== Proteome changes between adult day 2 and day 12 in Caenorhabditis elegans (rows 1–208 of 1668) ==

Whole C. elegans hermaphrodites on empty-vector control RNAi were compared at adult day 12, after the reproductive period, and at adult day 2, early in reproduction. The comparison captures normal proteome aging in worms fed E. coli HT115.

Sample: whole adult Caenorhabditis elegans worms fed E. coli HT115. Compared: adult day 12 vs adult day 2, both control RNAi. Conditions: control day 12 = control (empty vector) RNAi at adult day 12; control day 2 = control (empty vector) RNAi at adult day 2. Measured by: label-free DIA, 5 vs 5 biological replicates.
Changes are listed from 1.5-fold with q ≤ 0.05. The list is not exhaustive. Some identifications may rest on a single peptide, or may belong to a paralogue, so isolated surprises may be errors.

Of 5089 proteins tested, 837 were higher and 831 lower in “control day 12” than in “control day 2”.

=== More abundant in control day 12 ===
CELE_T16G1.6 CHK kinase-like domain-containing protein [36-fold, 5/5 agree]
ftn-1 Ferritin [33-fold, 5/5 agree]
clec-266 C-type LECtin [32-fold, 5/5 agree]
dhs-26 DeHydrogenases, Short chain [29-fold, 5/5 agree]
CELE_Y62H9A.5 Conserved secreted protein [25-fold, 5/5 agree]
CELE_F13G11.3 Uterine Lumin Expressed/locailized [23-fold, 5/5 agree]
png-1 Peptide-N(4)-(N-acetyl-beta-glucosaminyl)asparagine amidase [22-fold, 5/5 agree]
CELE_Y62H9A.6 Uterine Lumin Expressed/locailized [21-fold, 5/5 agree]
ttr-51 TransThyretin-Related family domain [19-fold, 5/5 agree]
CELE_T05E12.3 BTB domain-containing protein [19-fold, 5/5 agree]
CELE_F35B12.9 Uncharacterized protein [18-fold, 5/5 agree]
C42D4.1 SXP/RAL-2 family protein Ani s 5-like cation-binding domain-containing protein [18-fold, 5/5 agree]
CELE_K10C3.4 Transmembrane protein 98 [18-fold, 5/5 agree]
far-3 Fatty Acid/Retinol binding protein [17-fold, 5/5 agree]
CELE_ZK970.7 SXP/RAL-2 family protein Ani s 5-like cation-binding domain-containing protein [17-fold, 5/5 agree]
CELE_K03D3.2 TransThyretin-Related family domain [16-fold, 5/5 agree]
CELE_ZK813.3 FIP (Fungus-Induced Protein) Related [15-fold, 5/5 agree]
CELE_F19C7.5 Uncharacterized protein [15-fold, 5/5 agree]
CELE_Y57G11B.5 DUF19 domain-containing protein [14-fold, 5/5 agree]
hil-3 Histone H1.3 [14-fold, 5/5 agree]
ttr-45 TransThyretin-Related family domain [14-fold, 5/5 agree]
ule-4 UPF0375 protein ule-4 [13-fold, 5/5 agree]
sas-7 Spindle assembly abnormal protein 7 [13-fold, 5/5 agree]
Y45F10C.2/C08F11.12 UPF0375 protein Y45F10C.2 [13-fold, 5/5 agree]
CELE_E04F6.8 Cuticle protein [13-fold, 5/5 agree]
CELE_F38A5.22 TransThyretin-Related family domain [12-fold, 5/5 agree]
vit-6 Vitellogenin-6 [12-fold, 5/5 agree]
nlp-31/nlp-30/nlp-29/… Neuropeptide-like protein 31 [12-fold, 5/5 agree]
CELE_W05H9.1 Lysosome-Related Organelle protein [12-fold, 5/5 agree]
CELE_F30A10.14 Saposin B-type domain-containing protein [12-fold, 5/5 agree]
ipla-5 Intracelllar PhosphoLipase A family [11-fold, 5/5 agree]
CELE_ZC373.2 Secreted protein [11-fold, 5/5 agree]
perm-4 PERMeable eggshell [11-fold, 5/5 agree]
swt-3 Sugar transporter SWEET [11-fold, 4/4 agree]
CELE_T09B4.5 Uncharacterized protein [11-fold, 5/5 agree]
cht-1 Probable endochitinase [11-fold, 5/5 agree]
cht-3 Chitinase-like protein C25A8.4 [10-fold, 5/5 agree]
CELE_F15E6.3 RNA binding protein [10-fold, 5/5 agree]
CELE_F55F10.1 Midasin [9.9-fold, 5/5 agree]
CELE_F42C5.9 PH domain-containing protein [9.8-fold, 5/5 agree]
CELE_F32B5.6 BTB domain-containing protein [9.7-fold, 5/5 agree]
C46C2.5 DUF19 domain-containing protein [9.6-fold, 5/5 agree]
nas-20 Zinc metalloproteinase nas-20 [8.9-fold, 5/5 agree]
cav-1 Caveolin-1 [8.9-fold, 5/5 agree]
CELE_W03F9.10 PSP proline-rich domain-containing protein [8.6-fold, 5/5 agree]
fcp-1 RNA polymerase II subunit A C-terminal domain phosphatase [8.5-fold, 5/5 agree]
glo-3 GLO-3 [8.5-fold, 5/5 agree]
irg-7 Protein irg-7 [8.4-fold, 5/5 agree]
CELE_E04F6.9 Periplasmic protein [8.4-fold, 5/5 agree]
lips-15 LIPaSe related [8.3-fold, 4/4 agree]
CELE_H01G02.1 Apple domain-containing protein [8.2-fold, 5/5 agree]
CELE_W03F11.1 Chitin-binding type-2 domain-containing protein [8.2-fold, 5/5 agree]
CELE_D1054.11 Uterine Lumin Expressed/locailized [8.1-fold, 5/5 agree]
CELE_F35E12.5 CUB-like domain-containing protein [8.1-fold, 4/4 agree]
clec-146 C-type LECtin [8-fold, 5/5 agree]
CELE_T20D4.11 T20D4.11-like domain-containing protein [7.7-fold, 5/5 agree]
CELE_T12D8.5 Secreted protein [7.6-fold, 5/5 agree]
clec-190 C-type LECtin [7.5-fold, 5/5 agree]

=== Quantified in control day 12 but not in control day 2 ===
CELE_F48C1.9 FIP (Fungus-Induced Protein) Related [5/5 replicates]
ins-19 INSulin related [4/5 replicates]
cnc-6 CaeNaCin (Caenorhabditis bacteriocin) [5/5 replicates]
thn-1 THaumatiN family [5/5 replicates]
C08A9.10 DUF19 domain-containing protein [5/5 replicates]
C25E10.8 TIL domain-containing protein [5/5 replicates]
C17H12.11 UPF0506 domain-containing protein [5/5 replicates]
cutl-16 CUTiclin-Like [4/5 replicates]
CELE_Y25C1A.14 Uncharacterized protein [5/5 replicates]
CELE_Y37H2A.13 TransThyretin-Related family domain [5/5 replicates]
CELE_Y52B11A.4 GTP-binding protein GEM [4/5 replicates]
C31B8.4 Protein containing ALS2cr12 (ALS2CR12) signature [5/5 replicates]
zig-6 Zwei Ig domain protein zig-6 [4/5 replicates]
CELE_F17E9.2 TransThyretin-Related family domain [5/5 replicates]
CELE_T23F11.6 Domain of unknown function DB domain-containing protein [5/5 replicates]
CELE_F16C3.2 DUF19 domain-containing protein [4/5 replicates]
CELE_F54F7.9 DUF19 domain-containing protein [5/5 replicates]
ttr-23 TransThyretin-Related family domain [4/5 replicates]
CELE_F53B3.5 Conserved plasma membrane protein [4/5 replicates]
hil-1 Histone H1.X [4/5 replicates]
sod-3 Superoxide dismutase [Mn] 2, mitochondrial [5/5 replicates]
pqn-60 Prion-like-(Q/N-rich)-domain-bearing protein [4/5 replicates]
C28C12.4 SXP/RAL-2 family protein Ani s 5-like cation-binding domain-containing protein [5/5 replicates]
CELE_Y73F4A.3 DOMON domain-containing protein [4/5 replicates]
CELE_F16B12.6 AAA domain-containing protein [4/5 replicates]
C51E3.6 Solute carrier family 23 member 2 [4/5 replicates]
daao-1 D-amino-acid oxidase [5/5 replicates]
CELE_Y49F6C.8 Mediator of RNA polymerase II transcription subunit 21 [4/5 replicates]
acn-1 Inactive angiotensin-converting enzyme-related protein [4/5 replicates]
CELE_F20A1.6 DUF148 domain-containing protein [4/5 replicates]
tsp-2 TetraSPanin family [4/5 replicates]
CELE_K07E3.2 Non-specific serine/threonine protein kinase [4/5 replicates]
CELE_ZK669.2 Gamma-interferon-inducible lysosomal thiol reductase [5/5 replicates]
aakg-5 AMP-Activated protein Kinase Gamma subunit [4/5 replicates]
CELE_K09E9.3 Uncharacterized protein [4/5 replicates]

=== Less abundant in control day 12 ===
CELE_F28H7.3 Fungal lipase-type domain-containing protein [32-fold, 3/3 agree]
fat-4 Delta(5) fatty acid desaturase fat-4 [23-fold, 4/4 agree]
col-93 COLlagen [18-fold, 2/2 agree]
fat-2 Delta(12) fatty acid desaturase fat-2 [13-fold, 5/5 agree]
asp-2 ASpartyl Protease [13-fold, 5/5 agree]
msp-10/msp-19/msp-32/… Major sperm protein 10/36/56/76 [12-fold, 5/5 agree]
ssp-9 Sperm-specific class P protein 9/11 [12-fold, 4/4 agree]
CELE_R11D1.3 DUF19 domain-containing protein [11-fold, 3/3 agree]
asp-1 Aspartic protease 1 [11-fold, 5/5 agree]
test-1 Vertebrate proteoglycan TESTican homolog [11-fold, 4/4 agree]
lys-4 LYSozyme [11-fold, 5/5 agree]
C55A6.4 DeHydrogenases, Short chain [8.8-fold, 3/3 agree]
CELE_Y6D1A.1 Ribonuclease H [8.8-fold, 4/4 agree]
CELE_F08F3.4 L-threonine 3-dehydrogenase, mitochondrial [8.7-fold, 5/5 agree]
CELE_ZC449.8 Uncharacterized protein [8.5-fold, 4/4 agree]
fat-6 Delta(9)-fatty-acid desaturase fat-6 [8.2-fold, 5/5 agree]
asp-13 ASpartyl Protease [7.7-fold, 5/5 agree]
sur-5 Acetoacetyl-CoA synthetase [7.6-fold, 5/5 agree]
ctsa-1.2 Serine carboxypeptidase ctsa-1.2 [7.4-fold, 5/5 agree]
fat-1 Omega-3 fatty acid desaturase fat-1 [7.4-fold, 5/5 agree]
pmt-1 Phosphoethanolamine N-methyltransferase 1 [7.4-fold, 5/5 agree]
CELE_ZK418.5 BOS complex subunit TMEM147 [7.3-fold, 3/3 agree]
K07E1.1 Probable inactive acireductone dioxygenase 2 [6.9-fold, 3/3 agree]
apl-1 Amyloid-beta-like protein [6.9-fold, 4/4 agree]
sup-35 SUPpressor [6.8-fold, 5/5 agree]
R102.4 Uncharacterized protein R102.4 [6.6-fold, 5/5 agree]
sams-1 Probable S-adenosylmethionine synthase 1 [6.1-fold, 5/5 agree]
pud-3 5C820 [5.7-fold, 5/5 agree]
gba-4 Putative glucosylceramidase 4 [5.2-fold, 4/4 agree]
mthf-1 Probable methylenetetrahydrofolate reductase (NADPH) [5.1-fold, 5/5 agree]
CELE_Y73E7A.2 Protein BFR2 [5.1-fold, 5/5 agree]
CELE_Y57A10A.23 Thioredoxin domain-containing protein [5-fold, 5/5 agree]
Y105C5B.9 Phytanoyl-CoA dioxygenase domain-containing protein 1 homolog [5-fold, 4/4 agree]
F25B5.3 Putative cytosolic 5'-nucleotidase 3 [4.9-fold, 4/4 agree]
cth-2 Putative cystathionine gamma-lyase 2 [4.8-fold, 5/5 agree]
CELE_Y51F10.7 MD-2-related lipid-recognition domain-containing protein [4.7-fold, 5/5 agree]
asp-12 ASpartyl Protease [4.6-fold, 5/5 agree]
K12H4.7 Putative serine protease K12H4.7 [4.6-fold, 5/5 agree]
eppl-1 Ethanolamine-phosphate phospho-lyase homolog 1 [4.6-fold, 5/5 agree]
C38D4.4 HTH OST-type domain-containing protein [4.6-fold, 5/5 agree]
elo-5 Long chain fatty acid elongase 5 [4.5-fold, 5/5 agree]
fkb-3 Peptidyl-prolyl cis-trans isomerase [4.5-fold, 5/5 agree]
C05C8.7 mannose-6-phosphate isomerase [4.4-fold, 4/4 agree]
jmjd-5 JuMonJi (Transcription factor) Domain protein [4.4-fold, 5/5 agree]
asp-5 ASpartyl Protease [4.4-fold, 5/5 agree]
CELE_F38B6.4 Trifunctional purine biosynthetic protein adenosine-3 [4.4-fold, 5/5 agree]
sqt-1 Cuticle collagen sqt-1 [4.4-fold, 5/5 agree]
CELE_ZC416.6 Peptidase M1 leukotriene A4 hydrolase/aminopeptidase C-terminal domain-containing protein [4.4-fold, 5/5 agree]
C23H5.8 Reelin domain-containing protein [4.3-fold, 5/5 agree]
B0280.9 U3 small nucleolar RNA-associated protein 18 homolog [4.2-fold, 5/5 agree]
CELE_F54D5.4 DUF19 domain-containing protein [4.2-fold, 4/4 agree]
C49A9.2 Telo_bind domain-containing protein [4.2-fold, 3/3 agree]
C52B11.5 NF-kappa-B inhibitor-interacting Ras-like protein 1 [4.2-fold, 3/3 agree]
ogt-1 UDP-N-acetylglucosamine--peptide N-acetylglucosaminyltransferase [4.1-fold, 2/2 agree]
cyn-10 Peptidyl-prolyl cis-trans isomerase 10 [4.1-fold, 5/5 agree]
clec-65 C-type LECtin [4.1-fold, 5/5 agree]
pud-1.2 Protein Up-regulated in Daf-2(Gf) [4.1-fold, 5/5 agree]

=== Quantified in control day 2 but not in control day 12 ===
msd-2 Major Sperm protein Domain containing [5/5 replicates]
CELE_F21H7.5 Major sperm protein [5/5 replicates]
CELE_Y54G2A.45 Fungal lipase-type domain-containing protein [5/5 replicates]
C39B5.5 Cystatin [5/5 replicates]
C53D6.4 Thioredoxin domain-containing protein [4/5 replicates]
msp-55 Major sperm protein 55/57 [5/5 replicates]
msp-3 Major sperm protein 3 [5/5 replicates]
ssp-16 Sperm-specific class P protein 16 [5/5 replicates]
CELE_Y38C1AA.7 DUF7087 domain-containing protein [4/5 replicates]
C48B4.6 Uncharacterized protein C48B4.6 [4/5 replicates]
clec-85 C-type LECtin [4/5 replicates]
C53B4.3 Major facilitator superfamily (MFS) profile domain-containing protein [4/5 replicates]
C04G2.9 Nematode Specific Peptide family [5/5 replicates]
asp-8 ASpartyl Protease [5/5 replicates]
col-98 COLlagen [5/5 replicates]
smz-1 Sperm Meiosis PDZ domain containing proteins [5/5 replicates]
dod-17 Downstream Of DAF-16 (Regulated by DAF-16) [5/5 replicates]
tag-124 Probable tRNA pseudouridine synthase tag-124 [5/5 replicates]
C34E10.10 rRNA-processing protein UTP23 homolog [5/5 replicates]
CELE_F46B6.5 LisH domain-containing protein [5/5 replicates]
CELE_Y48G8AL.15 nucleoside-diphosphate kinase [5/5 replicates]
dnc-5 DyNactin Complex component [5/5 replicates]
C25A1.1 FAM192A/Fyv6 N-terminal domain-containing protein [4/5 replicates]
try-8 TRYpsin-like protease [4/5 replicates]
spp-17 SaPosin-like Protein family [5/5 replicates]
avr-15 Ig-like domain-containing protein [4/5 replicates]
CELE_Y48G1C.12 Anaphase-promoting complex subunit 10 [5/5 replicates]
B0261.8 Uncharacterized protein [4/5 replicates]
sir-2.2 NAD-dependent protein deacylase sir-2.2 [5/5 replicates]
ssq-1 Sperm-Specific family, class Q [4/5 replicates]
ndx-2 Putative nudix hydrolase 2 [5/5 replicates]
CELE_F30A10.9 PIN domain-containing protein [4/5 replicates]
CELE_F55F3.2 Carboxylic ester hydrolase [5/5 replicates]
syp-3 Synaptonemal complex protein 3 [5/5 replicates]
C31H2.4 Putative protein C31H2.4 [5/5 replicates]
nspd-2 Nematode Specific Peptide family, group D [4/5 replicates]
clec-265 C-type LECtin [5/5 replicates]
fut-6 Alpha-(1,3)-fucosyltransferase fut-6 [4/5 replicates]
CELE_F55G1.6 RING-CH-type domain-containing protein [5/5 replicates]
col-71 Cuticle collagen 71 [5/5 replicates]
CELE_H20E11.1 CUB-like domain-containing protein [4/5 replicates]
acdh-8 Acyl CoA DeHydrogenase [4/5 replicates]
CELE_Y62E10A.2 Ribonuclease P protein subunit p20 [5/5 replicates]
CELE_T07E3.3 DSBA-like thioredoxin domain-containing protein [5/5 replicates]
CELE_F17C11.4 OB domain-containing protein [5/5 replicates]
nhr-8 Nuclear hormone receptor family member nhr-8 [5/5 replicates]
ceh-92 C. Elegans Homeobox [5/5 replicates]
col-103 COLlagen [4/5 replicates]
CELE_Y38E10A.17 DUF3945 domain-containing protein [5/5 replicates]
CELE_W03D8.8 BAAT/acyl-CoA thioester hydrolase protein [5/5 replicates]
CELE_M70.4 ILEI/PANDER domain-containing protein [5/5 replicates]
gln-2 Probable glutamine synthetase [5/5 replicates]
tofu-1 Schlafen-like protein 1 [5/5 replicates]
ptc-3 Protein patched homolog 3 [5/5 replicates]
scav-4 SCAVenger receptor (CD36 family) related [5/5 replicates]
CELE_E02H4.7 CUB_2 domain-containing protein [5/5 replicates]
ZK1307.3/ZK1307.4 Uncharacterized protein ZK1307.3 [5/5 replicates]
nspd-5 Nematode Specific Peptide family, group D [4/5 replicates]

Major sperm proteins and sperm-specific proteins fall or are not detected in older worms, as hermaphrodites use up their self-sperm. The fatty-acid desaturases FAT-1, FAT-2, FAT-4 and FAT-6 are lower with age, while ferritin and the yolk protein VIT-6 accumulate. Many small secreted proteins also rise sharply. Older animals in this comparison differ in reproductive status and tissue make-up, so some changes reflect shifts in tissue composition rather than regulation within cells.